**Felis catus Cytosolic fatty-acid binding proteins domain-containing protein (RBP1) [A0ABI7XRT8]**

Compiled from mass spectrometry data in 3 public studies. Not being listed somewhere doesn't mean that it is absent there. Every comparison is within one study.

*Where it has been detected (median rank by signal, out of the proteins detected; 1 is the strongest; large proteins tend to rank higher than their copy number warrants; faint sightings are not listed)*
* renal cortex [no. 270 of 2600 (1 study)]
* oocytes [no. 340 of 3200 (1 study)]
* brain [no. 340 of 1300 (1 study)]
* renal medulla [no. 460 of 2400 (1 study)]